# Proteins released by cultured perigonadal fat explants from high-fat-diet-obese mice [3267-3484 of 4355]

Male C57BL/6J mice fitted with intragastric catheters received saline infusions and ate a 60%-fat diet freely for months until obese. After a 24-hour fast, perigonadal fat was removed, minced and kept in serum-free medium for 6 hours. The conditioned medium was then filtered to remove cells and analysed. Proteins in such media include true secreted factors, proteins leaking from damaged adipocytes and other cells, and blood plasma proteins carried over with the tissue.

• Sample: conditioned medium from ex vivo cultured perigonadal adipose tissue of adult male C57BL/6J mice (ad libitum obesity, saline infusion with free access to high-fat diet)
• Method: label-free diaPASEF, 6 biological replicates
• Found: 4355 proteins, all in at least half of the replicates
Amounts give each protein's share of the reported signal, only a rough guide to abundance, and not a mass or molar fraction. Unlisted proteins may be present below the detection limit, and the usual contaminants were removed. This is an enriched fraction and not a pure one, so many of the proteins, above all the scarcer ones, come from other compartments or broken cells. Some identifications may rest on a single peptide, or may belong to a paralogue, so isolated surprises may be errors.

| gene | description | abundance (ppm) |
| --- | --- | --- |
| Tmem120a | Transmembrane protein 120A | 18 |
| Q9CWB7 | Glutaredoxin-like protein C5orf63 homolog | 18 |
| Saal1 | Protein SAAL1 | 18 |
| Ctnnbl1 | Beta-catenin-like protein 1 | 18 |
| Olfm1 | Noelin | 18 |
| Rrm2b | Ribonucleoside-diphosphate reductase subunit M2 B | 18 |
| Fgfrl1 | Fibroblast growth factor receptor-like 1 | 18 |
| Ctnnbip1 | Beta-catenin-interacting protein 1 | 18 |
| Pdlim3 | PDZ and LIM domain protein 3 | 18 |
| Ntrk2 | BDNF/NT-3 growth factors receptor | 18 |
| Prkab2 | 5'-AMP-activated protein kinase subunit beta-2 | 18 |
| Tbc1d15 | TBC1 domain family member 15 | 18 |
| Septin5 | Septin-5 | 18 |
| Meak7 | MTOR-associated protein MEAK7 | 18 |
| Atp5pd | ATP synthase peripheral stalk subunit d, mitochondrial | 18 |
| Il18bp | Interleukin-18-binding protein | 18 |
| Timp4 | Metalloproteinase inhibitor 4 | 18 |
| Pacs1 | Phosphofurin acidic cluster sorting protein 1 | 18 |
| Naa30 | N-alpha-acetyltransferase 30 | 18 |
| Map7 | Ensconsin | 18 |
| Slc12a7 | Solute carrier family 12 member 7 | 18 |
| Ddx42 | ATP-dependent RNA helicase DDX42 | 18 |
| Cmc1 | COX assembly mitochondrial protein homolog | 18 |
| Nek7 | Serine/threonine-protein kinase Nek7 | 18 |
| Cdc23 | Cell division cycle protein 23 homolog | 18 |
| Sf3b5 | Splicing factor 3B subunit 5 | 18 |
| Dhrs7b | Dehydrogenase/reductase SDR family member 7B | 18 |
| Cstf2 | Cleavage stimulation factor subunit 2 | 18 |
| Pacsin3 | Protein kinase C and casein kinase II substrate protein 3 | 18 |
| Nudt19 | Acyl-coenzyme A diphosphatase NUDT19 | 18 |
| Ca4 | Carbonic anhydrase 4 | 18 |
| Prrt3 | Proline-rich transmembrane protein 3 | 18 |
| Cdk5 | Cyclin-dependent kinase 5 | 18 |
| Slc25a3 | Solute carrier family 25 member 3 | 18 |
| Ube4a | Ubiquitin conjugation factor E4 A | 17 |
| Slc25a10 | Mitochondrial dicarboxylate carrier | 17 |
| Spesp1 | Sperm equatorial segment protein 1 | 17 |
| Klc1 | Kinesin light chain 1 | 17 |
| Uxt | Protein UXT | 17 |
| Crispld2 | Cysteine-rich secretory protein LCCL domain-containing 2 | 17 |
| Castor1 | Cytosolic arginine sensor for mTORC1 subunit 1 | 17 |
| Yme1l1 | ATP-dependent zinc metalloprotease YME1L1 | 17 |
| Upf1 | Regulator of nonsense transcripts 1 | 17 |
| Acacb | Acetyl-CoA carboxylase 2 | 17 |
| Chmp2b | Charged multivesicular body protein 2b | 17 |
| Pxk | PX domain-containing protein kinase-like protein | 17 |
| Rcn3 | Reticulocalbin-3 | 17 |
| Mustn1 | Musculoskeletal embryonic nuclear protein 1 | 17 |
| Kirrel1 | Kin of IRRE-like protein 1 | 17 |
| Sf3b4 | Splicing factor 3B subunit 4 | 17 |
| Rps6kb1 | Ribosomal protein S6 kinase beta-1 | 17 |
| Klc4 | Kinesin light chain 4 | 17 |
| Atp6v0d1 | V-type proton ATPase subunit d 1 | 17 |
| Phactr4 | Phosphatase and actin regulator 4 | 17 |
| Iqsec1 | IQ motif and SEC7 domain-containing protein 1 | 17 |
| Rnf123 | E3 ubiquitin-protein ligase RNF123 | 17 |
| Pex14 | Peroxisomal membrane protein PEX14 | 17 |
| Stau1 | Double-stranded RNA-binding protein Staufen homolog 1 | 17 |
| Trappc12 | Trafficking protein particle complex subunit 12 | 17 |
| Peg3 | Paternally-expressed gene 3 protein | 17 |
| Jmjd7 | Bifunctional peptidase and (3S)-lysyl hydroxylase Jmjd7 | 17 |
| Eef1akmt2 | EEF1A lysine methyltransferase 2 | 17 |
| Hexim1 | Protein HEXIM1 | 17 |
| Atp5po | ATP synthase peripheral stalk subunit OSCP, mitochondrial | 17 |
| Ppp4r3a | Serine/threonine-protein phosphatase 4 regulatory subunit 3A | 17 |
| Mthfs | 5-formyltetrahydrofolate cyclo-ligase | 17 |
| Clasp2 | CLIP-associating protein 2 | 17 |
| Exoc5 | Exocyst complex component 5 | 17 |
| Slain2 | SLAIN motif-containing protein 2 | 17 |
| Srrt | Serrate RNA effector molecule homolog | 17 |
| Sult1e1 | Sulfotransferase 1E1 | 17 |
| Ppp2r2d | Serine/threonine-protein phosphatase 2A 55 kDa regulatory subunit B delta isoform | 17 |
| Ltbp1 | Latent-transforming growth factor beta-binding protein 1 | 17 |
| Cdc5l | Cell division cycle 5-like protein | 17 |
| Zfand1 | AN1-type zinc finger protein 1 | 17 |
| Zc3h14 | Zinc finger CCCH domain-containing protein 14 | 17 |
| Impact | Protein IMPACT | 17 |
| Pdrg1 | p53 and DNA damage-regulated protein 1 | 17 |
| Fntb | Protein farnesyltransferase subunit beta | 17 |
| Rbm26 | RNA-binding protein 26 | 17 |
| Fads3 | Fatty acid desaturase 3 | 17 |
| Efna1 | Ephrin-A1 | 17 |
| Met | Hepatocyte growth factor receptor | 17 |
| Elp1 | Elongator complex protein 1 | 17 |
| Prrc2c | Protein PRRC2C | 17 |
| Fech | Ferrochelatase, mitochondrial | 17 |
| Polr1c | DNA-directed RNA polymerases I and III subunit RPAC1 | 17 |
| Nt5c3a | Cytosolic 5'-nucleotidase 3A | 17 |
| Sephs2 | Selenide, water dikinase 2 | 17 |
| Rnf11 | RING finger protein 11 | 17 |
| Nrip2 | Nuclear receptor-interacting protein 2 | 17 |
| Ctif | CBP80/20-dependent translation initiation factor | 17 |
| Stk40 | Serine/threonine-protein kinase 40 | 17 |
| Vmac | Vimentin-type intermediate filament-associated coiled-coil protein | 17 |
| Plekho2 | Pleckstrin homology domain-containing family O member 2 | 17 |
| Kitlg | Kit ligand | 17 |
| Cdc16 | Cell division cycle protein 16 homolog | 17 |
| Clpb | Mitochondrial disaggregase | 17 |
| Spp1 | Osteopontin | 17 |
| Plxnb2 | Plexin-B2 | 17 |
| Pald1 | Paladin | 17 |
| Cpxm2 | Inactive carboxypeptidase-like protein X2 | 17 |
| Cdc26 | Anaphase-promoting complex subunit CDC26 | 17 |
| Mid1ip1 | Mid1-interacting protein 1 | 17 |
| Mob2 | MOB kinase activator 2 | 17 |
| Mrtfa | Myocardin-related transcription factor A | 17 |
| Myof | Myoferlin | 17 |
| Brcc3 | Lys-63-specific deubiquitinase BRCC36 | 17 |
| Chm | Rab proteins geranylgeranyltransferase component A 1 | 17 |
| Selenof | Selenoprotein F | 17 |
| Isca1 | Iron-sulfur cluster assembly 1 homolog, mitochondrial | 16 |
| Stat5b | Signal transducer and activator of transcription 5B | 16 |
| Rpap3 | RNA polymerase II-associated protein 3 | 16 |
| Gpt2 | Alanine aminotransferase 2 | 16 |
| Cntfr | Ciliary neurotrophic factor receptor subunit alpha | 16 |
| Rbsn | Rabenosyn-5 | 16 |
| Txnrd3 | Thioredoxin reductase 3 | 16 |
| Ttc19 | Tetratricopeptide repeat protein 19, mitochondrial | 16 |
| Cpox | Oxygen-dependent coproporphyrinogen-III oxidase, mitochondrial | 16 |
| Il4r | Interleukin-4 receptor subunit alpha | 16 |
| Akap8 | A-kinase anchor protein 8 | 16 |
| Jup | Junction plakoglobin | 16 |
| Lmod1 | Leiomodin-1 | 16 |
| Cyria | CYFIP-related Rac1 interactor A | 16 |
| Cyhr1 | Cysteine and histidine-rich protein 1 | 16 |
| Bnip3l | BCL2/adenovirus E1B 19 kDa protein-interacting protein 3-like | 16 |
| Fam91a1 | Protein FAM91A1 | 16 |
| Kctd21 | BTB/POZ domain-containing protein KCTD21 | 16 |
| Cetn2 | Centrin-2 | 16 |
| Lrrfip2 | Leucine-rich repeat flightless-interacting protein 2 | 16 |
| Msi2 | RNA-binding protein Musashi homolog 2 | 16 |
| Ubap2l | Ubiquitin-associated protein 2-like | 16 |
| Sh3bp5l | SH3 domain-binding protein 5-like | 16 |
| Vps4b | Vacuolar protein sorting-associated protein 4B | 16 |
| Usp10 | Ubiquitin carboxyl-terminal hydrolase 10 | 16 |
| Rasip1 | Ras-interacting protein 1 | 16 |
| Mia2 | Melanoma inhibitory activity protein 2 | 16 |
| Prkcd | Protein kinase C delta type | 16 |
| Dnlz | DNL-type zinc finger protein | 16 |
| Nubp1 | Cytosolic Fe-S cluster assembly factor NUBP1 | 16 |
| Shtn1 | Shootin-1 | 16 |
| Ptges2 | Prostaglandin E synthase 2 | 16 |
| Zc3h15 | Zinc finger CCCH domain-containing protein 15 | 16 |
| Ercc6 | DNA excision repair protein ERCC-6 | 16 |
| Pamr1 | Inactive serine protease PAMR1 | 16 |
| Pde1a | Dual specificity calcium/calmodulin-dependent 3',5'-cyclic nucleotide phosphodiesterase 1A | 16 |
| Diaph2 | Protein diaphanous homolog 2 | 16 |
| Mcmbp | Mini-chromosome maintenance complex-binding protein | 16 |
| Lyn | Tyrosine-protein kinase Lyn | 16 |
| Eif2d | Eukaryotic translation initiation factor 2D | 16 |
| Usp25 | Ubiquitin carboxyl-terminal hydrolase 25 | 16 |
| Lrba | Lipopolysaccharide-responsive and beige-like anchor protein | 16 |
| Gorasp1 | Golgi reassembly-stacking protein 1 | 16 |
| Spaca1 | Sperm acrosome membrane-associated protein 1 | 16 |
| Ube2f | NEDD8-conjugating enzyme UBE2F | 16 |
| Zfyve16 | Zinc finger FYVE domain-containing protein 16 | 16 |
| F8a1 | 40-kDa huntingtin-associated protein | 16 |
| Acss3 | Acyl-CoA synthetase short-chain family member 3, mitochondrial | 16 |
| Arsb | Arylsulfatase B | 16 |
| Ptbp2 | Polypyrimidine tract-binding protein 2 | 16 |
| Bud31 | Protein BUD31 homolog | 16 |
| Exosc7 | Exosome complex exonuclease RRP42 | 16 |
| Arhgef40 | Rho guanine nucleotide exchange factor 40 | 16 |
| Dlg3 | Disks large homolog 3 | 16 |
| Impdh1 | Inosine-5'-monophosphate dehydrogenase 1 | 16 |
| Rab3gap1 | Rab3 GTPase-activating protein catalytic subunit | 16 |
| Nemf | Ribosome quality control complex subunit NEMF | 16 |
| Cwc27 | Spliceosome-associated protein CWC27 homolog | 16 |
| Fyb1 | FYN-binding protein 1 | 16 |
| Ctps1 | CTP synthase 1 | 16 |
| Polr1d | DNA-directed RNA polymerases I and III subunit RPAC2 | 16 |
| Top1 | DNA topoisomerase 1 | 16 |
| Faf2 | FAS-associated factor 2 | 16 |
| Apcdd1 | Protein APCDD1 | 16 |
| Spg21 | Maspardin | 16 |
| Mpst | 3-mercaptopyruvate sulfurtransferase | 16 |
| Apbb1ip | Amyloid beta A4 precursor protein-binding family B member 1-interacting protein | 16 |
| Ddx21 | Nucleolar RNA helicase 2 | 16 |
| Mms19 | MMS19 nucleotide excision repair protein homolog | 16 |
| Pmpca | Mitochondrial-processing peptidase subunit alpha | 16 |
| Cd81 | CD81 antigen | 15 |
| Sik2 | Serine/threonine-protein kinase SIK2 | 15 |
| Pid1 | PTB-containing, cubilin and LRP1-interacting protein | 15 |
| Cdc42bpb | Serine/threonine-protein kinase MRCK beta | 15 |
| Naa20 | N-alpha-acetyltransferase 20 | 15 |
| P10404 | MLV-related proviral Env polyprotein | 15 |
| Gtf2f1 | General transcription factor IIF subunit 1 | 15 |
| Mapkapk3 | MAP kinase-activated protein kinase 3 | 15 |
| Myl4 | Myosin light chain 4 | 15 |
| Sh3pxd2a | SH3 and PX domain-containing protein 2A | 15 |
| Srrm1 | Serine/arginine repetitive matrix protein 1 | 15 |
| Wbp2 | WW domain-binding protein 2 | 15 |
| Trex1 | Three-prime repair exonuclease 1 | 15 |
| Dclk1 | Serine/threonine-protein kinase DCLK1 | 15 |
| Rab32 | Ras-related protein Rab-32 | 15 |
| Nr3c1 | Glucocorticoid receptor | 15 |
| Rnf213 | E3 ubiquitin-protein ligase RNF213 | 15 |
| Tomm22 | Mitochondrial import receptor subunit TOM22 homolog | 15 |
| Cnot1 | CCR4-NOT transcription complex subunit 1 | 15 |
| Zc3h18 | Zinc finger CCCH domain-containing protein 18 | 15 |
| Skt | Sickle tail protein | 15 |
| Aak1 | AP2-associated protein kinase 1 | 15 |
| Tmem43 | Transmembrane protein 43 | 15 |
| Ccz1 | Vacuolar fusion protein CCZ1 homolog | 15 |
| Mrpl54 | Large ribosomal subunit protein mL54 | 15 |
| Tbce | Tubulin-specific chaperone E | 15 |
| Sec63 | Translocation protein SEC63 homolog | 15 |
| Ndufaf2 | NADH dehydrogenase [ubiquinone] 1 alpha subcomplex assembly factor 2 | 15 |
| Borcs7 | BLOC-1-related complex subunit 7 | 15 |
| Gsk3a | Glycogen synthase kinase-3 alpha | 15 |
| Pkn1 | Serine/threonine-protein kinase N1 | 15 |
| Tsfm | Elongation factor Ts, mitochondrial | 15 |
| Thoc3 | THO complex subunit 3 | 15 |
| Aarsd1 | Alanyl-tRNA editing protein Aarsd1 | 15 |
| Csnk2b | Casein kinase II subunit beta | 15 |
| Xpo7 | Exportin-7 | 15 |
| Ctnnd1 | Catenin delta-1 | 15 |
| Mvd | Diphosphomevalonate decarboxylase | 15 |